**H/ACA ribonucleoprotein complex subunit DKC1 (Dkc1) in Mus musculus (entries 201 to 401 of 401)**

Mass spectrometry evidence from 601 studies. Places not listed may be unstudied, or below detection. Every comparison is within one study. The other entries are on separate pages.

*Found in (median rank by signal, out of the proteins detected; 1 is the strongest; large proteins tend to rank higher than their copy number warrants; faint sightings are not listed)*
- back skin [#1600 of 3600 (1 study)]
- colon [#1800 of 4400 (8 studies, middle half 1600 to 2100)]
- neuroblastoma tumor [#2500 of 8200 (2 studies, 1900 to 3000)]
- kidney [#2100 of 5800 (20 studies, middle half 1800 to 2800)]
- thalamus [#2600 of 8800 (1 study)]
- lens [#1500 of 3100 (2 studies, 1400 to 1700)]
- cecum [#1800 of 4200 (1 study)]
- nucleus pulposus [#1800 of 4300 (1 study)]
- olfactory bulb [#2000 of 5200 (2 studies)]
- small intestine [#2200 of 6000 (2 studies, 1700 to 2600)]
- dorsal root ganglion [#2500 of 7900 (3 studies, 1700 to 3000)]
- adipose tissue [#2300 of 6500 (1 study)]
- astrocytes [#2400 of 6800 (2 studies, 2300 to 2500)]
- bone marrow-derived dendritic cells [#1600 of 3200 (1 study)]
- pericytes [#2000 of 5000 (1 study)]
- cardiomyocytes [#2200 of 5800 (2 studies, 2200 to 2300)]
- C2C12 myotubes [#2100 of 5300 (2 studies, 1900 to 2400)]
- alveolar macrophages [#1900 of 4000 (1 study)]
- diaphragm [#2300 of 6100 (1 study)]
- kidney abscess (Mus musculus with Staphylococcus aureus) [#1400 of 2100 (1 study)]
- gonadal adipose tissue [#2400 of 6400 (1 study)]
- liver sinusoidal endothelial cells [#2500 of 6500 (1 study)]
- mast cells [#2500 of 6600 (1 study)]
- late 1-cell embryo [#2200 of 5200 (2 studies, 2200 to 2300)]
- brown adipose tissue [#2100 of 4700 (8 studies, middle half 1600 to 2300)]
- oocytes and preimplantation embryos [#1600 of 2600 (1 study)]
- liver endothelial cells [#2000 of 4100 (1 study)]
- primary neurons [#3000 of 9200 (1 study)]
- Hoxb8-derived neutrophils [#2000 of 3900 (1 study)]
- MII oocytes [#2300 of 5200 (2 studies, 2300 to 2400)]
- inhibitory forebrain neurons [#2000 of 3800 (1 study)]
- subcutaneous white adipose tissue [#2500 of 6100 (3 studies, 2500 to 2800)]
- aortic root [#1700 of 2400 (1 study)]
- submandibular gland [#2100 of 3900 (1 study)]
- aorta [#2400 of 4800 (1 study)]
- heart [#2400 of 4800 (14 studies, middle half 2200 to 2700)]
- Hoxb8-derived macrophages [#2500 of 5100 (2 studies)]
- KP-1 cells [#2100 of 3600 (1 study)]
- heart left ventricle [#2600 of 5100 (2 studies, 1800 to 3300)]
- dentate gyrus granule cell layer [#2200 of 3700 (1 study)]
- round spermatids [#2800 of 6100 (2 studies, 2500 to 3100)]
- striatum [#2800 of 6100 (6 studies, 2200 to 3800)]
- hippocampus [#2900 of 6200 (12 studies, middle half 2200 to 4000)]
- testis [#3200 of 7800 (4 studies, 1800 to 3900)]
- cerebellum [#2900 of 6300 (6 studies, 1800 to 3900)]
- full-grown oocytes [#2300 of 3800 (2 studies, 1700 to 2800)]
- kidney tubules [#2900 of 6100 (2 studies, 2800 to 3000)]
- embryonic cerebral cortex [#3000 of 6200 (2 studies, 2900 to 3000)]
- subcutaneous adipose tissue [#3500 of 8700 (1 study)]
- sperm [#2500 of 4200 (1 study)]
- sciatic nerve [#3200 of 7100 (2 studies, 2900 to 3500)]
- sublingual gland [#2400 of 3900 (1 study)]
- gonadal white adipocytes [#3300 of 7600 (1 study)]
- cerebral cortex [#3100 of 6600 (5 studies, 450 to 4600)]
- quadriceps muscle [#2600 of 4700 (2 studies, 2500 to 2800)]
- skeletal muscle [#2900 of 5600 (4 studies, 1700 to 3500)]
- KPK cells [#2400 of 3700 (1 study)]
- brain [#3100 of 6300 (22 studies, middle half 2700 to 3300)]
- visceral adipose tissue [#3700 of 8700 (1 study)]
- cortico-hippocampal neurons [#2500 of 4000 (1 study)]
- cortical cultures (Mus musculus with Human alphaherpesvirus 1) [#2600 of 4100 (1 study)]
- epididymal white adipose tissue [#3000 of 5500 (4 studies, 1600 to 3700)]
- tendon [#2500 of 3600 (1 study)]
- soleus muscle [#3000 of 4900 (4 studies, 660 to 3300)]
- hippocampal neurons [#3600 of 7300 (2 studies, 3200 to 4100)]
- MIN6 cells [#4000 of 8300 (1 study)]
- hypothalamus [#3600 of 6700 (4 studies, 2800 to 4400)]
- cortical cultures [#2900 of 4200 (1 study)]
- prefrontal cortex [#3400 of 5600 (4 studies, 2100 to 3700)]
- right ventricle [#3300 of 4800 (2 studies, 3100 to 3400)]
- left ventricle [#3400 of 5000 (2 studies, 3200 to 3500)]
- mammary xenograft tumor (Homo sapiens with Mus musculus) [#4700 of 8100 (1 study)]

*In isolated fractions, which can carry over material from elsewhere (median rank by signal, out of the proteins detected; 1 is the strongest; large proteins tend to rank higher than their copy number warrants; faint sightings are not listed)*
- pluripotent stem cells, chromatin [#120 of 5600 (1 study)]
- liver, pericentric heterochromatin [#140 of 2100 (1 study)]
- embryonic stem cells, nuclear extract [#200 of 3200 (2 studies, 130 to 260)]
- embryonic stem cells, cell surface [#120 of 1000 (1 study)]
- embryonic stem cells, chromatin [#240 of 3400 (6 studies, 94 to 420)]
- epiblast stem cells, chromatin [#270 of 4000 (1 study)]
- brain microvessels, microvascular fragments [#450 of 9100 (1 study)]
- early differentiated embryonic stem cells, chromatin [#310 of 4200 (1 study)]
- forebrain excitatory neurons, nucleus [#270 of 2100 (1 study)]
- leptotene/zygotene spermatocytes, chromatin [#240 of 1700 (1 study)]
- embryonic stem cells, mitotic chromosomes [#330 of 3100 (1 study)]
- liver, nucleus [#340 of 2800 (1 study)]
- iKras PDAC cells, RNA-bound proteins (OOPS interface) [#330 of 2200 (1 study)]
- embryonic stem cells, nucleus [#470 of 4200 (3 studies, 130 to 550)]
- embryonic fibroblasts, chromatin gradient fraction 2 [#320 of 1900 (1 study)]
- mesothelial cells, membranes [#590 of 6000 (1 study)]
- embryonic fibroblasts, chromatin gradient fraction 4 [#340 of 1900 (1 study)]
- C2C12 cells, nucleus [#670 of 5800 (1 study)]
- embryonic stem cells, acid-extracted histones [#300 of 1200 (1 study)]
- hepatic stellate cells, membranes [#560 of 3900 (1 study)]
- bone marrow, cytoplasm [#820 of 7300 (1 study)]
- stem cells, chromatin [#700 of 4600 (1 study)]
- bone marrow, membranes [#960 of 8500 (1 study)]
- T-cell blasts, T-cell immunological synaptosomes [#640 of 3300 (1 study)]
- small intestinal epithelial cells, membranes [#930 of 6400 (1 study)]
- induced regulatory T cells, cell surface [#600 of 2400 (1 study)]
- brain, pericentric heterochromatin [#670 of 2800 (1 study)]
- T-cell blasts, exosomes [#790 of 3500 (1 study)]
- pancreas, soluble fraction [#900 of 4000 (1 study)]
- embryonic stem cells, cytosol [#880 of 3300 (1 study)]
- mesothelial cells, cytosol [#1000 of 4200 (1 study)]
- dermal microvascular endothelial cells, extracellular vesicles [#940 of 3300 (1 study)]
- brain, nucleus [#910 of 3100 (1 study)]
- lung, extracellular vesicles [#1100 of 3600 (1 study)]
- liver, nuclear extract [#1800 of 6500 (1 study)]

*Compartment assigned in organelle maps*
- nucleus [liver, RAW264.7 cells]
- nucleus, non-chromatin [E14TG2a cells]

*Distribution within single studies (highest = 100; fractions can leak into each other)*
- blastocyst 100, morula 13
- liver 100, kidney 65, brain 43
- blastocyst 100, morula 60, 8-cell embryo 48, 4-cell embryo 30, down to MII oocytes 15
- liver pericentric heterochromatin 100, liver nucleus 38, brain pericentric heterochromatin 13, brain nucleus 7
- microglia 100, BV-2 cells 56, cultured microglia 43
- liver 100, kidney 75, brain 56
- large intestine 100, small intestine 98, bone marrow 75, liver 74, down to skeletal muscle 44
- paw skin 100, dorsal spinal cord 67, dorsal root ganglion 59, sciatic nerve 17
- fractions of neural stem cells: nucleus 100, whole 13, cytosol 11
- fractions of 4T1 cells: small extracellular vesicles 100, 2800 g pellet 97, large extracellular vesicles 45, motile vesicles 23, down to blebbisomes 21

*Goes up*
- 8-cell embryo vs 4-cell embryo, in mouse oocytes and preimplantation embryos: 1.6-fold (n=3)
- blastocyst vs full-grown oocyte, in blastocysts from C57BL/6J female x PWK/PhJ male mice, cultured in vitro from 8-cell embryos vs full-grown oocytes of C57BL/6J female mice: 5.9-fold (n=2)
- mTOR inhibitor (2 days) vs normal E4.5, in single pre-implantation mouse embryos: 1.7-fold (n=5)
- DSS colitis day 80 vs healthy, in decellularized extracellular matrix of colon from mice: 2.8-fold (n=5)
- CYLD-deficient vs wild-type, day 4 of reprogramming, in mouse embryonic fibroblasts and early iPSC colonies during reprogramming with Yamanaka factors: 1.6-fold (n=3)
- muscle-specific Taz knockout vs wild type, both on high-fat diet with fish oil, in gastrocnemius muscle of adult male mice: 1.5-fold (n=4)
- heterozygous Chchd10 mutant knock-in vs wild type, in heart tissue of mice: 1.4-fold (n=4)
- Rbm20 P635L knock-in vs wild type, in NP-40 soluble fraction of left ventricles of 14-17 week old mice: 1.4-fold (n=6)
- Rbm20 R636Q knock-in vs wild type, in NP-40 soluble fraction of left ventricles of 14-17 week old mice: 1.5-fold (n=6)
- unilateral ureteral obstruction vs sham operation, in kidney of adult mice: 14-fold (n=5)
- MYC-driven hepatocellular carcinoma (MYC on) vs normal liver (MYC off), in liver of LAP-tTA/tetO-MYC mice: 2.4-fold (n=9)
- APP NL-G-F knock-in vs wild type, 6 months old, in CD11b-positive microglia isolated from cerebrum of mice: 1.7-fold (n=3)
- APP NL-G-F knock-in vs wild type, 12 months old, in CD11b-positive microglia isolated from cerebrum of mice: 2.3-fold (n=3)
- 4F mini-oocytes (day 21) vs in vivo fully grown oocytes, in oocyte-like cells (mini-oocytes) induced in culture from mouse embryonic stem cells vs fully grown oocytes collected from ovaries of mice: 3.2-fold (n=3)
- human aromatase overexpression (AROM+) vs wild type, in testis of 11-month-old male mice: 1.6-fold (n=3)

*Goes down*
- low-quality vs standard-quality feeder layer, medium at 16 h, in conditioned medium of lethally irradiated mouse 3T3-J2 fibroblast feeder cells: 12-fold (n=3)
- Compound 27 Elovl1 inhibitor (7 days) vs vehicle, in membrane fraction of bone marrow cells from INR leukemic mice co-cultured with bone marrow endothelial cells: 1.5-fold (n=3)
- day 4 neutrophils vs day 0 progenitors, control cells, in neutrophils differentiated from mouse Hoxb8 cells for 4 days vs mouse Hoxb8 cell-derived progenitors, before differentiation: 2.4-fold (n=3)
- LPS (6 h) vs untreated, in MARCKS knockout cells, in immortalized mouse macrophages with CRISPR MARCKS knockout: 1.7-fold (n=3)
- LPS (24 h) vs untreated, in MARCKS knockout cells, in immortalized mouse macrophages with CRISPR MARCKS knockout: 1.5-fold (n=3)
- differentiated enterocyte-like state (Wnt inhibition with IWP-2) vs crypt-like state (Wnt stimulation with CHIR99021), in mini-gut organoids grown from mouse Lgr5+ intestinal stem cells in Matrigel: 1.9-fold (n=3)
- differentiated (Wnt inhibition, IWP-2) vs crypt-like (Wnt stimulation, CHIR99021), in mini-gut organoids grown in Matrigel from mouse Lgr5+ intestinal stem cells: 1.9-fold (n=3)
- 4 weeks vs 1 week of age, in kidney of C57BL/6J mice: 1.6-fold (n=10)
- CCl4 vs olive oil control, in liver of male C57BL/6 mice: 1.3-fold (n=3)
- high-fat diet vs normal chow diet, in liver of mice: 1.5-fold (n=8)
- MARCH1 overexpression vs control vector, in cell-surface proteins captured from mouse M1 myeloid leukemia cells: 2.1-fold (n=5)
- IgE and IL-4 vs untreated, in cultured primary mouse mast cells: 1.6-fold (n=4)
- postnatal day 5 vs day 2, in oocytes isolated from mouse ovaries: 2.8-fold (n=6)
- activated (CD11a-positive) vs control (CD11a-negative) CD4+ T cells, in wild-type mice, in flow-sorted splenic CD4+ T cells from Plasmodium chabaudi-infected mice at day 6 of infection: 2.2-fold (n=3)
- activated (CD11a-positive) vs control (CD11a-negative) CD4+ T cells, in P2rx7 knockout mice, in flow-sorted splenic CD4+ T cells from Plasmodium chabaudi-infected mice at day 6 of infection: 2-fold (n=3)

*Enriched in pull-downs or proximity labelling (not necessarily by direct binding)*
- EdU pulse-chase (2 h) vs DMSO control with 2 h chase, in streptavidin pull-downs of EdU-labelled DNA-bound proteins from murine polyomavirus-infected C57 mouse embryonic fibroblasts: 7.3-fold (n=5)
- FOXL2 antibody pull-down vs no-antibody control, E14.5, in chromatin from ovaries of E14.5 C57BL/6 mouse embryos: quantified only in E14.5 FOXL2 (n=2)
- Mta3-FLAG pull-down vs untagged control pull-down, both after Mbd3 deletion, in anti-FLAG pull-downs from nuclear extracts of mouse E14 embryonic stem cells: quantified only in Mta3 bait Mbd3 deleted (n=3, technical repeats)
- FLAG-Eif4a2 isoform 1 pull-down vs empty FLAG vector, in anti-FLAG pull-downs from Eif4a2-knockout mouse embryonic stem cells: 48-fold (n=3)
- FLAG-Eif4a2 PTC pull-down vs empty FLAG vector, in anti-FLAG pull-downs from Eif4a2-knockout mouse embryonic stem cells: 3.1-fold (n=3)
- EU-labelled vs no-EU control, 0 h of NANOG degradation, in EU-RNA click-chemistry pull-downs from mouse embryonic stem cells: 5-fold (n=3)
- EU-labelled vs no-EU control, 2 h of NANOG degradation, in EU-RNA click-chemistry pull-downs from mouse embryonic stem cells: 2.3-fold (n=3)
- TRF2 ChIP vs IgG ChIP, in ChIP pull-downs of crosslinked chromatin from mouse liver: 2.9-fold (n=4)
- let-7c pull-down vs negative control RNA pull-down, in RNA pull-downs from mouse Neuro-2a cells: 6.6-fold (n=3)
- let-7c pull-down vs beads alone, in RNA pull-downs from mouse Neuro-2a cells: quantified only in let-7c (n=3)
- wild-type SFPQ pull-down vs empty vector, both under oxidative stress, in co-immunoprecipitations from mouse N2A cells expressing HA-tagged human SFPQ variants or empty vector: 2.3-fold (n=4)
- MCM2-TurboID pull-down vs control, in streptavidin pull-downs of biotinylated proteins from S-phase synchronized mouse NIH3T3 cells: 17-fold (n=2)
- POLE3-TurboID pull-down vs control, in streptavidin pull-downs of biotinylated proteins from S-phase synchronized mouse NIH3T3 cells: 71-fold (n=2)
- POLE4-TurboID pull-down vs control, in streptavidin pull-downs of biotinylated proteins from S-phase synchronized mouse NIH3T3 cells: 23-fold (n=2)

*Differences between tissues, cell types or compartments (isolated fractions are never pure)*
- MoVes vs small EVs, in extracellular vesicles from mouse 4T1 breast cancer cells: 3.8-fold lower (n=3)
- MoVes vs large EVs, in extracellular vesicles from mouse 4T1 breast cancer cells: 2.2-fold lower (n=3)
- brain capillary fraction vs whole brain lysate, in Mus musculus: 3.2-fold higher (n=4)
- isolated brain endothelial cells vs full brain tissue, in Mus musculus: 12-fold higher (n=4)
- cerebellum vs frontal cortex, in Mus musculus: 1.7-fold higher (n=8)
- GFP-positive interneurons vs GFP-negative cells, both from sham mice, in Mus musculus: 1.6-fold lower (n=6)
- GFP-positive interneurons vs GFP-negative cells, both sham, in Mus musculus: 2.1-fold higher (n=6)
- oligodendrocyte nuclei vs neuronal nuclei, in Mus musculus nucleus: 2.3-fold lower (n=4)
- distal vs proximal colon epithelium, in Mus musculus: 1.5-fold higher (n=4)
- nuclear extract vs cytosolic fraction, in fractions of E14 mouse embryonic stem cells: 4.2-fold higher (n=2)
- crypt region (Paneth cell-enriched) vs villi, in laser-capture microdissected regions of mouse small intestine: 2.3-fold higher (n=3)
- crypt region (Paneth cell-enriched) vs smooth muscle, in laser-capture microdissected regions of mouse small intestine: 3-fold higher (n=3)
- villi vs crypts, both pair-fed, in Mus musculus: 2.3-fold lower (n=7)
- kidney vs brain, in Mus musculus: 1.5-fold higher (n=2)
- kidney vs brain, in Mus musculus: 1.3-fold higher (n=2)
- kidney vs liver, ZT4, in Mus musculus nuclear extract: 2.4-fold lower (n=3)
- Lgr5-high cells vs Lgr5-low cells, in Mus musculus: 1.7-fold higher (n=12)
- liver vs brain, in Mus musculus: 2.4-fold higher (n=2)
- liver vs brain, in Mus musculus: 1.8-fold higher (n=2)
- lung vs liver, ZT7, in Mus musculus nuclear extract: 7-fold lower (n=3)
- nucleus vs whole cell input, in mouse neural stem cells: 7.6-fold higher (n=4)
- nucleus vs cytosol, in mouse neural stem cells: 8-fold higher (n=4)
- outer nuclear layer vs photoreceptor segments, in control mice, in Mus musculus: 35-fold higher (n=6)
- TIS vs parental cell lysate, in Mus musculus T-cell blasts: 6.4-fold lower (n=3)
- exosomes vs parental cell lysate, in Mus musculus T-cell blasts: 1.9-fold lower (n=3)
- exosomes vs parental cell lysate, in Mus musculus T-cell blasts: 1.5-fold lower (n=3)

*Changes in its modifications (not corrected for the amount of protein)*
- S420 phosphorylation (Q9ESX5): ruxolitinib and EPO vs EPO alone, wild-type JAK2, in mouse Ba/F3 pro-B cells expressing JAK2: quantified only in WT RUX+EPO (n=4)
- S451 phosphorylation (Q9ESX5): Ybx1 shRNA knockdown vs non-targeting shRNA, in mouse Ba/F3 pro-B cells expressing JAK2 V617F: 2.3-fold higher (n=4)
- S453 phosphorylation (Q9ESX5): 450 mOsm/l medium vs 350 mOsm/l control, both at 37 °C, in quiescent primary lung fibroblasts from mice, grown to confluence in culture: 1.4-fold higher (n=2)
- S455 phosphorylation (Q9ESX5): Ybx1 shRNA knockdown vs non-targeting shRNA, in mouse Ba/F3 pro-B cells expressing JAK2 V617F: 1.9-fold higher (n=4)
- S455 phosphorylation (Q9ESX5): p38a deletion (4-hydroxytamoxifen) vs ethanol vehicle, in mouse mammary tumour cells with a conditional p38a (Mapk14) allele, SILAC-labelled cultures, phosphopeptide-enriched: 1.7-fold lower (n=7)
- S455 phosphorylation (Q9ESX5): BVD-523 vs no inhibitor, Erk1 R84S, day 3, in mouse NIH3T3 cell clones stably expressing human Erk1: 2.7-fold higher (n=3)
- S481 phosphorylation (Q9ESX5): 32 °C vs 37 °C, both in 350 mOsm/l medium, in quiescent primary lung fibroblasts from mice, grown to confluence in culture: 1.8-fold lower (n=2)
- S508 phosphorylation (Q9ESX5): JAK2 V617F vs wild-type JAK2, both untreated, in mouse Ba/F3 pro-B cells expressing JAK2: quantified only in WT untreated (n=4)
- S508 phosphorylation (Q9ESX5): MEK inhibitor vs DMSO, in mouse Ba/F3 pro-B cells expressing JAK2 V617F: quantified only in MEK inhibitor (n=4)
- T485 phosphorylation (Q9ESX5): JAK2 V617F vs wild-type JAK2, both untreated, in mouse Ba/F3 pro-B cells expressing JAK2: 1.9-fold higher (n=4)
- T485 phosphorylation (Q9ESX5): ruxolitinib and EPO vs EPO alone, wild-type JAK2, in mouse Ba/F3 pro-B cells expressing JAK2: 1.5-fold higher (n=4)
- Y416 phosphotyrosine (Q9ESX5): Fgfr2 lacking exon 18 vs full-length Fgfr2, in mouse NMuMG mammary epithelial cells stably expressing the indicated construct: 1.9-fold higher (n=3)